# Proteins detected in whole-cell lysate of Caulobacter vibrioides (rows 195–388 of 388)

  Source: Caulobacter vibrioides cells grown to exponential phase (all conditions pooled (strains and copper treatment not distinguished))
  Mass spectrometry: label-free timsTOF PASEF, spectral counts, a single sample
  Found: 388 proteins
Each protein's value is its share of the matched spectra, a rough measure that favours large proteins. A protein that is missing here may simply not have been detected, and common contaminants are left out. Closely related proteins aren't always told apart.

rank	gene	protein name	amount (%)
195	rpsP	Small ribosomal subunit protein bS16	0.15
196	CA606_08590	propionyl-CoA carboxylase	0.15
197	CA606_14325	Agmatine deiminase	0.15
198	B7Z12_15540	Biopolymer transporter ExbD	0.15
199	ettA	Energy-dependent translational throttle protein EttA	0.15
200	B7Z12_14125	Chemotaxis protein	0.15
201	leuS	Leucine--tRNA ligase	0.15
202	pheT	Phenylalanine--tRNA ligase beta subunit	0.15
203	B7Z12_17495	DNA-binding response regulator	0.15
204	bamD	Outer membrane protein assembly factor BamD	0.15
205	galU	UTP--glucose-1-phosphate uridylyltransferase	0.15
206	gltX	Glutamate--tRNA ligase	0.15
207	mmsA	methylmalonate-semialdehyde dehydrogenase (CoA acylating)	0.15
208	CA606_05265	Parvulin-like PPIase	0.15
209	B7Z12_04995	TonB-dependent receptor	0.15
210	B7Z12_13545	Phosphoribosylformylglycinamidine cyclo-ligase	0.15
211	CA606_17875	Cytochrome b	0.15
212	rsaA	Truncated S-layer protein	0.15
213	CA606_17880	Cytochrome c1	0.15
214	hutU	Urocanate hydratase	0.15
215	B7Z12_05170	TonB-dependent receptor	0.15
216	CA606_16735	Copper chaperone PCu(A)C	0.13
217	CA606_11145	DUF4167 domain-containing protein	0.13
218	B7Z12_01025	DNA-directed RNA polymerase	0.13
219	accD	Acetyl-coenzyme A carboxylase carboxyl transferase subunit beta	0.13
220	edd	Phosphogluconate dehydratase	0.13
221	lptB	Lipopolysaccharide export system ATP-binding protein LptB	0.13
222	cheA	Chemotaxis protein CheA	0.13
223	phbC	PHB synthase	0.13
224	rsaD	ABC transporter	0.13
225	infC	Translation initiation factor IF-3	0.13
226	CA606_06625	Methyltransferase	0.13
227	CA606_11520	Efflux pump membrane transporter	0.13
228	B7Z12_04000	Chromosome-partitioning protein ParB	0.13
229	B7Z12_01910	17 kDa surface antigen	0.13
230	rsaE	Membrane fusion protein (MFP) family protein	0.13
231	CA606_09525	Energy transducer TonB	0.13
232	atpF	ATP synthase subunit b	0.13
233	CA606_03060	Glu/Leu/Phe/Val dehydrogenase	0.13
234	B7Z12_04805	Protein RecA	0.13
235	B7Z12_15040	Sterol-binding protein	0.13
236	rpmD	Large ribosomal subunit protein uL30	0.13
237	B7Z12_19310	Signal peptide peptidase SppA	0.13
238	ilvC	Ketol-acid reductoisomerase (NADP(+))	0.13
239	CA606_19705	DUF4198 domain-containing protein	0.13
240	CA606_08535	Methylcrotonoyl-CoA carboxylase	0.13
241	B7Z12_04815	Tat pathway signal protein	0.11
242	pheS	Phenylalanine--tRNA ligase alpha subunit	0.11
243	hemE	Uroporphyrinogen decarboxylase	0.11
244	hslU	ATP-dependent protease ATPase subunit HslU	0.11
245	CA606_13420	Dihydroorotase	0.11
246	fsa	Probable transaldolase	0.11
247	CA606_10555	TonB-dependent receptor	0.11
248	trxA	Thioredoxin	0.11
249	B7Z12_08955	Aspartate-semialdehyde dehydrogenase	0.11
250	nuoD	NADH-quinone oxidoreductase subunit D	0.11
251	secF	Protein-export membrane protein SecF	0.11
252	B7Z12_17715	DNA-binding protein	0.11
253	CA606_06680	Metal-dependent hydrolase	0.11
254	acpP	Acyl carrier protein	0.11
255	B7Z12_02875	cysteine synthase	0.11
256	gshB	Glutathione synthetase	0.11
257	rpsN	Small ribosomal subunit protein uS14	0.11
258	CA606_12310	Nitrogen regulatory protein P-II	0.11
259	CA606_13860	DUF4170 domain-containing protein	0.11
260	CA606_18905	DUF983 domain-containing protein	0.11
261	cheYII	CheYII	0.11
262	dapD	2,3,4,5-tetrahydropyridine-2,6-dicarboxylate N-succinyltransferase	0.11
263	ribB	Multifunctional fusion protein	0.11
264	obgE	GTPase Obg	0.11
265	CA606_01560	Competence/damage-inducible protein A	0.11
266	pyrG	CTP synthase	0.11
267	B7Z12_19905	Bifunctional 4-hydroxy-2-oxoglutarate aldolase/2-dehydro-3-deoxy-phosphogluconate aldolase	0.11
268	B7Z12_21075	acetyl-CoA carboxytransferase	0.11
269	tyrS	Tyrosine--tRNA ligase	0.11
270	ileS	Isoleucine--tRNA ligase	0.11
271	B7Z12_16175	Biotin carboxyl carrier protein of acetyl-CoA carboxylase	0.11
272	B7Z12_16205	diguanylate cyclase	0.11
273	B7Z12_11715	Parvulin-like PPIase	0.11
274	B7Z12_07270	Probable transcriptional regulatory protein B7Z12_07270	0.11
275	B7Z12_06400	ASCH domain-containing protein	0.11
276	B7Z12_05990	D-3-phosphoglycerate dehydrogenase	0.11
277	B7Z12_02995	Thioredoxin	0.11
278	B7Z12_00875	NifU family protein	0.11
279	B7Z12_01175	DUF883 domain-containing protein	0.11
280	queF	NADPH-dependent 7-cyano-7-deazaguanine reductase	0.11
281	astD	N-succinylglutamate 5-semialdehyde dehydrogenase	0.11
282	CA606_05880	Single-stranded DNA-binding protein	0.11
283	nuoB	NADH-quinone oxidoreductase subunit B	0.11
284	CA606_12995	DUF1013 domain-containing protein	0.11
285	uvrA	UvrABC system protein A	0.11
286	CA606_15990	Acyl-CoA thioesterase 2	0.11
287	CA606_08005	Amino acid permease	0.11
288	B7Z12_18795	DUF1476 domain-containing protein	0.087
289	thiG	Thiazole synthase	0.087
290	rpmJ	Large ribosomal subunit protein bL36	0.087
291	clpP	ATP-dependent Clp protease proteolytic subunit	0.087
292	dnaA	Chromosomal replication initiator protein DnaA	0.087
293	clpA	ATP-dependent Clp protease ATP-binding subunit ClpA	0.087
294	nuoI	NADH-quinone oxidoreductase subunit I	0.087
295	CA606_12575	ferredoxin--NADP(+) reductase	0.087
296	trpB	Tryptophan synthase beta chain	0.087
297	CA606_06730	Electron transfer flavoprotein-ubiquinone oxidoreductase	0.087
298	pyrE	Orotate phosphoribosyltransferase	0.087
299	argJ	Arginine biosynthesis bifunctional protein ArgJ	0.087
300	guaA	GMP synthase [glutamine-hydrolyzing]	0.087
301	ilvE	Branched-chain-amino-acid aminotransferase	0.087
302	cobS	Cobaltochelatase subunit CobS	0.087
303	B7Z12_00460	Metalloprotease TldD	0.087
304	nusG	Transcription termination/antitermination protein NusG	0.087
305	msrA	Peptide methionine sulfoxide reductase MsrA	0.087
306	CA606_13930	Phosphate ABC transporter ATP-binding protein	0.087
307	CA606_12160	UDP-glucose 6-dehydrogenase	0.087
308	B7Z12_05185	SCO family protein	0.087
309	B7Z12_10095	8-amino-7-oxononanoate synthase	0.087
310	pal	Peptidoglycan-associated lipoprotein	0.087
311	CA606_06810	DUF2497 domain-containing protein	0.087
312	fabF	3-oxoacyl-[acyl-carrier-protein] synthase 2	0.087
313	CA606_01065	Aminopeptidase	0.087
314	B7Z12_04445	Oxidoreductase	0.087
315	murA	UDP-N-acetylglucosamine 1-carboxyvinyltransferase	0.087
316	B7Z12_07995	Aminopeptidase	0.087
317	lysS	Lysine--tRNA ligase	0.087
318	B7Z12_09010	Methylcrotonoyl-CoA carboxylase	0.087
319	B7Z12_10080	Acyl-CoA synthetase	0.087
320	rpoZ	DNA-directed RNA polymerase subunit omega	0.087
321	B7Z12_20480	Serine--tRNA ligase	0.087
322	B7Z12_19945	Pimeloyl-CoA dehydrogenase large subunit	0.087
323	CA606_14955	NAD-glutamate dehydrogenase	0.087
324	trkD	Probable potassium transport system protein Kup	0.087
325	CA606_08435	Amidohydrolase	0.087
326	argD	Acetylornithine aminotransferase	0.087
327	CA606_14205	DNA-binding response regulator	0.087
328	CA606_03620	Polar localization protein TipN	0.087
329	gpmA	2,3-bisphosphoglycerate-dependent phosphoglycerate mutase	0.087
330	CA606_11480	TonB-dependent receptor	0.087
331	CA606_02995	KR domain-containing protein	0.065
332	CA606_13480	DUF721 domain-containing protein	0.065
333	zwf	Glucose-6-phosphate 1-dehydrogenase	0.065
334	CA606_04520	Dehydrogenase	0.065
335	ribH	6,7-dimethyl-8-ribityllumazine synthase	0.065
336	CA606_09860	Lipoprotein	0.065
337	CA606_08945	GcrA cell cycle regulator	0.065
338	CA606_14060	NAD(+) diphosphatase	0.065
339	CA606_13505	Uncharacterized protein	0.065
340	CA606_13850	TldD/PmbA family protein	0.065
341	prfB	Peptide chain release factor 2	0.065
342	CA606_16060	L-threonine dehydratase catabolic TdcB	0.065
343	CA606_16215	Glutamate synthase	0.065
344	CA606_05990	Beta-ketoacyl-ACP synthase III	0.065
345	Q6AWZ6	Putative phosphomannomutase	0.065
346	argF	Ornithine carbamoyltransferase	0.065
347	B7Z12_01870	TerC family protein	0.065
348	CA606_06630	3-hydroxyisobutyryl-CoA hydrolase	0.065
349	CA606_09010	Methyltransferase	0.065
350	CA606_06865	Pimeloyl-CoA dehydrogenase small subunit	0.065
351	dapA	4-hydroxy-tetrahydrodipicolinate synthase	0.065
352	metG	Methionine--tRNA ligase	0.065
353	amn	AMP nucleosidase	0.065
354	CA606_06820	Protein-L-isoaspartate O-methyltransferase	0.065
355	CA606_10120	DUF885 domain-containing protein	0.065
356	yidC	Membrane protein insertase YidC	0.065
357	CA606_12885	Inositol-1-monophosphatase	0.065
358	asd	Aspartate-semialdehyde dehydrogenase	0.065
359	B7Z12_01140	Multidrug ABC transporter ATP-binding protein	0.065
360	nuoC	NADH-quinone oxidoreductase subunit C	0.065
361	grpE	Protein GrpE	0.065
362	glmM	Phosphoglucosamine mutase	0.065
363	hisS	Histidine--tRNA ligase	0.065
364	CA606_08660	DUF4198 domain-containing protein	0.065
365	CA606_12805	Fructose-1,6-bisphosphate aldolase	0.065
366	B7Z12_02375	Enoyl-[acyl-carrier-protein] reductase	0.065
367	proS	Proline--tRNA ligase	0.065
368	CA606_02465	Nitrite/sulfite reductase	0.065
369	ftsZ	Cell division protein FtsZ	0.065
370	B7Z12_00210	Beta sliding clamp	0.065
371	ffh	Signal recognition particle protein	0.065
372	topA	DNA topoisomerase 1	0.065
373	pyrH	Uridylate kinase	0.065
374	B7Z12_14545	F0F1 ATP synthase subunit alpha	0.065
375	B7Z12_03165	aminomethyltransferase	0.065
376	hfq	RNA-binding protein Hfq	0.065
377	rplP	Large ribosomal subunit protein uL16	0.065
378	CA606_15015	Acetyl-CoA C-acetyltransferase	0.065
379	ihfA	Integration host factor subunit alpha	0.065
380	rplT	Large ribosomal subunit protein bL20	0.065
381	B7Z12_07240	Uncharacterized protein	0.065
382	B7Z12_07710	OmpW family protein	0.065
383	B7Z12_06005	Uncharacterized protein	0.065
384	B7Z12_05860	D-cysteine desulfhydrase	0.065
385	clpB	Chaperone protein ClpB	0.065
386	B7Z12_04655	Phosphonate ABC transporter substrate-binding protein	0.065
387	pgi	Glucose-6-phosphate isomerase	0.065
388	chpT	ChpT	0.065